Title: Chromatin fraction of BRCA1/53BP1 double-knockout human HAP1 cells [1-267 of 9081]

This is the final chromatin fraction from sequential subcellular fractionation of HAP1 cells, a near-haploid chronic myeloid leukemia-derived line, lacking BRCA1 and 53BP1. The double knockout models PARP inhibitor resistance in homologous-recombination-deficient tumours. Fractionation was used to follow where histones and histone chaperones such as NASP reside.

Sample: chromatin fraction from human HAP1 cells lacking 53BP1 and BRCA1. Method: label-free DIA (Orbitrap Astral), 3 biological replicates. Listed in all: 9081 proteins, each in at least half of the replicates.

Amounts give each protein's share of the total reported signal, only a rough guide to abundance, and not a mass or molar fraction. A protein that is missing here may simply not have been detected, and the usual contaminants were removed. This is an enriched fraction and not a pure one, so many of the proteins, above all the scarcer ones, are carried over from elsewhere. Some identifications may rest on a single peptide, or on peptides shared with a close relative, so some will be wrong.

Rank,Gene,Accession,Protein name,Amount (%)
1,H2AX/H2AC11/H2AC20/…,P16104,Histone H2AX,4.3
2,H2BC5/H2BC26/H2BC11/…,P58876,Histone H2B type 1-D,4.2
3,H2AC11/H2AC20/H2AC18/…,P0C0S8,Histone H2A type 1,2.8
4,H4C1,P62805,Histone H4,2.5
5,HNRNPA2B1/HNRNPA1/HNRNPA1L2,P22626,Heterogeneous nuclear ribonucleoproteins A2/B1,2.3
6,ACTB/ACTG1,P60709,"Actin, cytoplasmic 1",1.5
7,H3-3A/H3-7/H3C1/…,P84243,Histone H3.3,1.1
8,HNRNPA1,P09651,Heterogeneous nuclear ribonucleoprotein A1,0.95
9,HNRNPC,P07910,Heterogeneous nuclear ribonucleoproteins C1/C2,0.93
10,HSPD1,P10809,"60 kDa heat shock protein, mitochondrial",0.73
11,HNRNPK,P61978,Heterogeneous nuclear ribonucleoprotein K,0.71
12,EEF1A1P5/EEF1A1,Q5VTE0,Putative elongation factor 1-alpha-like 3,0.66
13,EEF1A2/EEF1A1P5/EEF1A1,Q05639,Elongation factor 1-alpha 2,0.62
14,HNRNPD,Q14103,Heterogeneous nuclear ribonucleoprotein D0,0.57
15,SFPQ,P23246,"Splicing factor, proline- and glutamine-rich",0.56
16,TRAP1,Q12931,"Heat shock protein 75 kDa, mitochondrial",0.54
17,HNRNPH1/HNRNPH2,P31943,Heterogeneous nuclear ribonucleoprotein H,0.49
18,HNRNPA3,P51991,Heterogeneous nuclear ribonucleoprotein A3,0.48
19,C1QBP,Q07021,"Complement component 1 Q subcomponent-binding protein, mitochondrial",0.46
20,UBA52/RPS27A,P62987,Ubiquitin-ribosomal protein eL40 fusion protein,0.43
21,HSPA5/HSPA8/HSPA1L/…,P11021,Endoplasmic reticulum chaperone BiP,0.42
22,HSPA8/HSPA1L/HSPA2/…,P11142,Heat shock cognate 71 kDa protein,0.41
23,H2AZ1/H2AZ2,P0C0S5,Histone H2A.Z,0.39
24,YWHAE/YWHAZ/YWHAQ/…,P62258,14-3-3 protein epsilon,0.38
25,ATP5F1B,P06576,"ATP synthase F(1) complex subunit beta, mitochondrial",0.37
26,HNRNPM,P52272,Heterogeneous nuclear ribonucleoprotein M,0.36
27,HSP90AA1/HSP90AB1,P07900,Heat shock protein HSP 90-alpha,0.35
28,HNRNPF/HNRNPH1/HNRNPH2,P52597,Heterogeneous nuclear ribonucleoprotein F,0.35
29,SNRPD3,P62318,Small nuclear ribonucleoprotein Sm D3,0.35
30,HNRNPL,P14866,Heterogeneous nuclear ribonucleoprotein L,0.35
31,ATP5F1A,P25705,"ATP synthase F(1) complex subunit alpha, mitochondrial",0.34
32,TUBA1C/TUBA1A,Q9BQE3,Tubulin alpha-1C chain,0.33
33,HNRNPDL,O14979,Heterogeneous nuclear ribonucleoprotein D-like,0.33
34,MDH2,P40926,"Malate dehydrogenase, mitochondrial",0.33
35,MACROH2A1,O75367,Core histone macro-H2A.1,0.33
36,MATR3,P43243,Matrin-3,0.32
37,SLC25A5/SLC25A6/SLC25A4/…,P05141,ADP/ATP translocase 2,0.32
38,PPIA,P62937,Peptidyl-prolyl cis-trans isomerase A,0.32
39,DDX5/DDX17,P17844,Probable ATP-dependent RNA helicase DDX5,0.31
40,HNRNPU,Q00839,Heterogeneous nuclear ribonucleoprotein U,0.31
41,CBX3,Q13185,Chromobox protein homolog 3,0.3
42,H2AC21,Q8IUE6,Histone H2A type 2-B,0.3
43,HSPE1,P61604,"10 kDa heat shock protein, mitochondrial",0.28
44,PPIB,P23284,Peptidyl-prolyl cis-trans isomerase B,0.26
45,ECI1,P42126,"Enoyl-CoA delta isomerase 1, mitochondrial",0.26
46,H1-3/H1-2/H1-4,P16402,Histone H1.3,0.25
47,NCL,P19338,Nucleolin,0.25
48,NPM1,P06748,Nucleophosmin,0.25
49,RBBP7/RBBP4,Q16576,Histone-binding protein RBBP7,0.24
50,NONO,Q15233,Non-POU domain-containing octamer-binding protein,0.24
51,HSP90AB1,P08238,Heat shock protein HSP 90-beta,0.24
52,MACROH2A2/MACROH2A1,Q9P0M6,Core histone macro-H2A.2,0.24
53,PFN1,P07737,Profilin-1,0.24
54,YBX1,P67809,Y-box-binding protein 1,0.24
55,HSPA9,P38646,"Stress-70 protein, mitochondrial",0.24
56,PKM,P14618,Pyruvate kinase PKM,0.23
57,DDX39B/DDX39A,Q13838,Spliceosome RNA helicase DDX39B,0.23
58,SRSF7/SRSF3,Q16629,Serine/arginine-rich splicing factor 7,0.22
59,GAPDH,P04406,Glyceraldehyde-3-phosphate dehydrogenase,0.21
60,RAN,P62826,GTP-binding nuclear protein Ran,0.21
61,H1-6/H1-3/H1-2/…,P22492,Histone H1t,0.21
62,CANX,P27824,Calnexin,0.21
63,HSP90B1/HSP90AB1,P14625,Endoplasmin,0.19
64,HNRNPAB,Q99729,Heterogeneous nuclear ribonucleoprotein A/B,0.19
65,RAB10/RAB13/RAB8A/…,P61026,Ras-related protein Rab-10,0.19
66,KPNA2,P52292,Importin subunit alpha-1,0.18
67,EEF2,P13639,Elongation factor 2,0.18
68,EIF4A1/EIF4A2,P60842,Eukaryotic initiation factor 4A-I,0.18
69,HMGB1,P09429,High mobility group protein B1,0.17
70,ELAVL1,Q15717,ELAV-like protein 1,0.17
71,PCBP2,Q15366,Poly(rC)-binding protein 2,0.17
72,PABPC1/PABPC3/PABPC1L2A,P11940,Polyadenylate-binding protein 1,0.17
73,ILF2,Q12905,Interleukin enhancer-binding factor 2,0.17
74,DHX9,Q08211,ATP-dependent RNA helicase A,0.17
75,RBMX/RBMXL1,P38159,"RNA-binding motif protein, X chromosome",0.17
76,PTBP1,P26599,Polypyrimidine tract-binding protein 1,0.17
77,ENO1,P06733,Alpha-enolase,0.17
78,PGK1/PGK2,P00558,Phosphoglycerate kinase 1,0.17
79,TRIM28,Q13263,Transcription intermediary factor 1-beta,0.16
80,SET/SETSIP,Q01105,Protein SET,0.16
81,YWHAQ/YWHAH/YWHAG/…,P27348,14-3-3 protein theta,0.16
82,TUFM,P49411,"Elongation factor Tu, mitochondrial",0.16
83,EIF4A3/EIF4A1/EIF4A2,P38919,Eukaryotic initiation factor 4A-III,0.16
84,SRSF6/SRSF4/SRSF5,Q13247,Serine/arginine-rich splicing factor 6,0.15
85,PABPC4/PABPC1,Q13310,Polyadenylate-binding protein 4,0.15
86,LDHB,P07195,L-lactate dehydrogenase B chain,0.15
87,EEF1B2,P24534,Elongation factor 1-beta,0.15
88,TUBB/TUBB4B/TUBB2A/…,P07437,Tubulin beta chain,0.14
89,RAB1A/RAB1B/RAB1C,P62820,Ras-related protein Rab-1A,0.14
90,DBN1,Q16643,Drebrin,0.14
91,TOP2A,P11388,DNA topoisomerase 2-alpha,0.14
92,PPP2R1A,P30153,Serine/threonine-protein phosphatase 2A 65 kDa regulatory subunit A alpha isoform,0.14
93,YBX3/YBX1/YBX2,P16989,Y-box-binding protein 3,0.13
94,ESD,P10768,S-formylglutathione hydrolase,0.13
95,SNRPD2,P62316,Small nuclear ribonucleoprotein Sm D2,0.13
96,ILF3,Q12906,Interleukin enhancer-binding factor 3,0.13
97,EEF1G,P26641,Elongation factor 1-gamma,0.13
98,SRSF2/SRSF8,Q01130,Serine/arginine-rich splicing factor 2,0.13
99,TUBB3/TUBB/TUBB4B/…,Q13509,Tubulin beta-3 chain,0.13
100,VDAC2,P45880,Non-selective voltage-gated ion channel VDAC2,0.13
101,TUBA4A/TUBA1C/TUBA8/…,P68366,Tubulin alpha-4A chain,0.13
102,SMU1,Q2TAY7,WD40 repeat-containing protein SMU1,0.12
103,MRPL39,Q9NYK5,Large ribosomal subunit protein mL39,0.12
104,SUMO3/SUMO2/SUMO4,P55854,Small ubiquitin-related modifier 3,0.12
105,XRCC6,P12956,X-ray repair cross-complementing protein 6,0.12
106,HACD3,Q9P035,Very-long-chain (3R)-3-hydroxyacyl-CoA dehydratase 3,0.12
107,SSBP1,Q04837,"Single-stranded DNA-binding protein, mitochondrial",0.12
108,GSTP1,P09211,Glutathione S-transferase P,0.12
109,GOT2,P00505,"Aspartate aminotransferase, mitochondrial",0.12
110,PGRMC1,O00264,Membrane-associated progesterone receptor component 1,0.12
111,DHX15,O43143,ATP-dependent RNA helicase DHX15,0.12
112,COX4I1,P13073,"Cytochrome c oxidase subunit 4 isoform 1, mitochondrial",0.12
113,CS,O75390,"Citrate synthase, mitochondrial",0.12
114,TPI1,P60174,Triosephosphate isomerase,0.12
115,RPN1,P04843,Dolichyl-diphosphooligosaccharide--protein glycosyltransferase subunit 1,0.11
116,YWHAZ,P63104,14-3-3 protein zeta/delta,0.11
117,ETFA,P13804,"Electron transfer flavoprotein subunit alpha, mitochondrial",0.11
118,HMGN5,P82970,High mobility group nucleosome-binding domain-containing protein 5,0.11
119,NME1/NME2,P15531,Nucleoside diphosphate kinase A,0.11
120,KPNB1,Q14974,Importin subunit beta-1,0.11
121,U2AF2,P26368,Splicing factor U2AF 65 kDa subunit,0.11
122,DDX21,Q9NR30,Nucleolar RNA helicase 2,0.11
123,SF3B1,O75533,Splicing factor 3B subunit 1,0.11
124,VDAC1,P21796,Non-selective voltage-gated ion channel VDAC1,0.11
125,VIM,P08670,Vimentin,0.11
126,TOP2B/TOP2A,Q02880,DNA topoisomerase 2-beta,0.11
127,RALY,Q9UKM9,RNA-binding protein Raly,0.11
128,FBL,P22087,rRNA 2'-O-methyltransferase fibrillarin,0.11
129,ALYREF,Q86V81,THO complex subunit 4,0.11
130,EBP,Q15125,"3-beta-hydroxysteroid-Delta(8),Delta(7)-isomerase",0.11
131,HDAC2/HDAC1,Q92769,Histone deacetylase 2,0.1
132,MTA1/MTA2/MTA3,Q13330,Metastasis-associated protein MTA1,0.1
133,MCM7,P33993,DNA replication licensing factor MCM7,0.1
134,PGAM1,P18669,Phosphoglycerate mutase 1,0.1
135,SF3B3,Q15393,Splicing factor 3B subunit 3,0.1
136,SAFB/SAFB2,Q15424,Scaffold attachment factor B1,0.1
137,SLC3A2,P08195,Amino acid transporter heavy chain SLC3A2,0.1
138,CALM1/CALM2/CALM3,P0DP23,Calmodulin-1,0.1
139,VCP,P55072,Transitional endoplasmic reticulum ATPase,0.1
140,EIF5A/EIF5A2,P63241,Eukaryotic translation initiation factor 5A-1,0.1
141,ATP2A2,P16615,Sarcoplasmic/endoplasmic reticulum calcium ATPase 2,0.1
142,RPN2,P04844,Dolichyl-diphosphooligosaccharide--protein glycosyltransferase subunit 2,0.1
143,TAF15/FUS,Q92804,TATA-binding protein-associated factor 2N,0.1
144,XRCC5,P13010,X-ray repair cross-complementing protein 5,0.1
145,PCBP1,Q15365,Poly(rC)-binding protein 1,0.1
146,LRRC59,Q96AG4,Leucine-rich repeat-containing protein 59,0.099
147,RBM3,P98179,RNA-binding protein 3,0.096
148,ETFB,P38117,Electron transfer flavoprotein subunit beta,0.095
149,BSG,P35613,Basigin,0.094
150,CLTC,Q00610,Clathrin heavy chain 1,0.094
151,AIFM1,O95831,"Apoptosis-inducing factor 1, mitochondrial",0.094
152,PHB1,P35232,Prohibitin 1,0.094
153,LDHA,P00338,L-lactate dehydrogenase A chain,0.093
154,HNRNPA0,Q13151,Heterogeneous nuclear ribonucleoprotein A0,0.093
155,SARNP,P82979,SAP domain-containing ribonucleoprotein,0.093
156,ACTN4/ACTN1,O43707,Alpha-actinin-4,0.092
157,PRDX3,P30048,"Thioredoxin-dependent peroxide reductase, mitochondrial",0.09
158,VIRMA,Q69YN4,Protein virilizer homolog,0.09
159,HSPB1,P04792,Heat shock protein beta-1,0.09
160,HNRNPH3,P31942,Heterogeneous nuclear ribonucleoprotein H3,0.09
161,TUBB6/TUBB3/TUBB/…,Q9BUF5,Tubulin beta-6 chain,0.09
162,SRSF1,Q07955,Serine/arginine-rich splicing factor 1,0.09
163,SLC25A3,Q00325,Solute carrier family 25 member 3,0.089
164,SNRPGP15/SNRPG,A8MWD9,Putative small nuclear ribonucleoprotein G-like protein 15,0.089
165,PHB2,Q99623,Prohibitin-2,0.089
166,ARF5/ARF4/ARF1/…,P84085,ADP-ribosylation factor 5,0.089
167,LAMP2,P13473,Lysosome-associated membrane glycoprotein 2,0.089
168,NACA,E9PAV3,"Nascent polypeptide-associated complex subunit alpha, muscle-specific form",0.088
169,SNRPF,P62306,Small nuclear ribonucleoprotein F,0.088
170,TPR,P12270,Nucleoprotein TPR,0.087
171,TMX1,Q9H3N1,Thioredoxin-related transmembrane protein 1,0.086
172,RAB11B/RAB11A,Q15907,Ras-related protein Rab-11B,0.086
173,CFL1/CFL2,P23528,Cofilin-1,0.085
174,SRP14,P37108,Signal recognition particle 14 kDa protein,0.085
175,HNRNPUL2,Q1KMD3,Heterogeneous nuclear ribonucleoprotein U-like protein 2,0.085
176,TARDBP,Q13148,TAR DNA-binding protein 43,0.084
177,SF3B2,Q13435,Splicing factor 3B subunit 2,0.084
178,RAB7A,P51149,Ras-related protein Rab-7a,0.083
179,SNRPD1,P62314,Small nuclear ribonucleoprotein Sm D1,0.083
180,CCT3,P49368,T-complex protein 1 subunit gamma,0.083
181,MCM3,P25205,DNA replication licensing factor MCM3,0.082
182,EEF1D,P29692,Elongation factor 1-delta,0.082
183,MSN/EZR/RDX,P26038,Moesin,0.082
184,SNRPB/SNRPN,P14678,Small nuclear ribonucleoprotein-associated proteins B and B',0.081
185,PRPF19,Q9UMS4,Pre-mRNA-processing factor 19,0.081
186,CKAP4,Q07065,Cytoskeleton-associated protein 4,0.08
187,NOP58,Q9Y2X3,Nucleolar protein 58,0.08
188,PDHB,P11177,"Pyruvate dehydrogenase E1 component subunit beta, mitochondrial",0.079
189,RAB5C/RAB5A/RAB5B,P51148,Ras-related protein Rab-5C,0.079
190,HSD17B10,Q99714,3-hydroxyacyl-CoA dehydrogenase type-2,0.079
191,NAP1L1,P55209,Nucleosome assembly protein 1-like 1,0.078
192,SF3A1,Q15459,Splicing factor 3A subunit 1,0.078
193,IGF2BP1/IGF2BP3/IGF2BP2,Q9NZI8,Insulin-like growth factor 2 mRNA-binding protein 1,0.078
194,KHSRP,Q92945,Far upstream element-binding protein 2,0.077
195,PRDX2/PRDX1,P32119,Peroxiredoxin-2,0.077
196,LSM8,O95777,U6 snRNA-associated Sm-like protein LSm8,0.077
197,SNRPB2/SNRPA,P08579,U2 small nuclear ribonucleoprotein B'',0.077
198,G3BP1,Q13283,Ras GTPase-activating protein-binding protein 1,0.077
199,SYNCRIP/HNRNPR,O60506,Heterogeneous nuclear ribonucleoprotein Q,0.076
200,RCC1,P18754,Regulator of chromosome condensation,0.076
201,MCM2,P49736,DNA replication licensing factor MCM2,0.076
202,EFTUD2,Q15029,116 kDa U5 small nuclear ribonucleoprotein component,0.076
203,SRSF4,Q08170,Serine/arginine-rich splicing factor 4,0.076
204,SLC1A5,Q15758,Neutral amino acid transporter B(0),0.075
205,SNRNP70,P08621,U1 small nuclear ribonucleoprotein 70 kDa,0.075
206,FUS,P35637,RNA-binding protein FUS,0.075
207,SSR4,P51571,Translocon-associated protein subunit delta,0.075
208,TUBB4A/TUBB8/TUBB4B,P04350,Tubulin beta-4A chain,0.074
209,DDOST,P39656,Dolichyl-diphosphooligosaccharide--protein glycosyltransferase 48 kDa subunit,0.073
210,DLAT,P10515,"Dihydrolipoyllysine-residue acetyltransferase component of pyruvate dehydrogenase complex, mitochondrial",0.073
211,MCM4,P33991,DNA replication licensing factor MCM4,0.073
212,PABPN1,Q86U42,Polyadenylate-binding protein 2,0.072
213,RBM14,Q96PK6,RNA-binding protein 14,0.072
214,PRDX1,Q06830,Peroxiredoxin-1,0.072
215,CBX5,P45973,Chromobox protein homolog 5,0.072
216,CCT2,P78371,T-complex protein 1 subunit beta,0.072
217,CCT4,P50991,T-complex protein 1 subunit delta,0.072
218,IDH3A,P50213,"Isocitrate dehydrogenase [NAD] subunit alpha, mitochondrial",0.071
219,SNRPA1,P09661,U2 small nuclear ribonucleoprotein A',0.071
220,TFRC,P02786,Transferrin receptor protein 1,0.071
221,CCT8,P50990,T-complex protein 1 subunit theta,0.071
222,HSPA1A/HSPA1B,P0DMV8,Heat shock 70 kDa protein 1A,0.071
223,SUB1,P53999,Activated RNA polymerase II transcriptional coactivator p15,0.07
224,MCM6,Q14566,DNA replication licensing factor MCM6,0.069
225,ACAT1,P24752,"Acetyl-CoA acetyltransferase, mitochondrial",0.068
226,U2AF1,Q01081,Splicing factor U2AF 35 kDa subunit,0.068
227,MCM5,P33992,DNA replication licensing factor MCM5,0.068
228,NME2/NME2P1,P22392,Nucleoside diphosphate kinase B,0.068
229,TMED10,P49755,Transmembrane emp24 domain-containing protein 10,0.066
230,RBM8A,Q9Y5S9,RNA-binding protein 8A,0.066
231,HSPA1L/HSPA1A/HSPA1B,P34931,Heat shock 70 kDa protein 1-like,0.066
232,PRPF8,Q6P2Q9,Pre-mRNA-processing-splicing factor 8,0.066
233,DLST,P36957,"Dihydrolipoyllysine-residue succinyltransferase component of 2-oxoglutarate dehydrogenase complex, mitochondrial",0.065
234,NUP155,O75694,Nuclear pore complex protein Nup155,0.065
235,ALDH18A1,P54886,Delta-1-pyrroline-5-carboxylate synthase,0.065
236,TPM4/TPM1/TPM3/…,P67936,Tropomyosin alpha-4 chain,0.065
237,RPL12,P30050,Large ribosomal subunit protein uL11,0.064
238,DLD,P09622,"Dihydrolipoyl dehydrogenase, mitochondrial",0.064
239,NME2P1,O60361,Putative nucleoside diphosphate kinase,0.064
240,GNAS/GNAI2/GNAO1/…,Q5JWF2,Guanine nucleotide-binding protein G(s) subunit alpha isoforms XLas,0.064
241,FH,P07954,"Fumarate hydratase, mitochondrial",0.063
242,PSMA1,P25786,Proteasome subunit alpha type-1,0.063
243,ATP1A1/ATP1A3/ATP4A/…,P05023,Sodium/potassium-transporting ATPase subunit alpha-1,0.063
244,RAP1A/RAP1B,P62834,Ras-related protein Rap-1A,0.062
245,HNRNPCL3/HNRNPCL4,B7ZW38,Heterogeneous nuclear ribonucleoprotein C-like 3,0.062
246,PTMA,P06454,Prothymosin alpha,0.062
247,MAGOH/MAGOHB,P61326,Protein mago nashi homolog,0.062
248,UBA1,P22314,Ubiquitin-like modifier-activating enzyme 1,0.061
249,TKT,P29401,Transketolase,0.061
250,YWHAG,P61981,14-3-3 protein gamma,0.061
251,ALDOA,P04075,Fructose-bisphosphate aldolase A,0.061
252,ATP5PO,P48047,"ATP synthase peripheral stalk subunit OSCP, mitochondrial",0.061
253,PA2G4,Q9UQ80,Proliferation-associated protein 2G4,0.06
254,PMPCA,Q10713,Mitochondrial-processing peptidase subunit alpha,0.06
255,TMPO,P42166,"Lamina-associated polypeptide 2, isoform alpha",0.059
256,SF3A3,Q12874,Splicing factor 3A subunit 3,0.058
257,CKB,P12277,Creatine kinase B-type,0.058
258,GDI2,P50395,Rab GDP dissociation inhibitor beta,0.058
259,SHMT2,P34897,"Serine hydroxymethyltransferase, mitochondrial",0.058
260,SNRPA,P09012,U1 small nuclear ribonucleoprotein A,0.058
261,YWHAB,P31946,14-3-3 protein beta/alpha,0.057
262,SNRNP200,O75643,U5 small nuclear ribonucleoprotein 200 kDa helicase,0.057
263,PDIA3,P30101,Protein disulfide-isomerase A3,0.057
264,BCLAF1,Q9NYF8,Bcl-2-associated transcription factor 1,0.057
265,SPTAN1,Q13813,"Spectrin alpha chain, non-erythrocytic 1",0.057
266,PSIP1,O75475,PC4 and SFRS1-interacting protein,0.057
267,LMAN1,P49257,Protein ERGIC-53,0.056

Core histones, macroH2A.1, H2A.Z, the heterochromatin protein CBX3 and a large set of hnRNPs and splicing factors (SFPQ, MATR3, DDX5) define the list, as expected for chromatin. Mitochondrial proteins such as HSPD1, ATP synthase subunits, MDH2, C1QBP and ECI1 are also abundant, showing that mitochondria co-sediment with the chromatin pellet.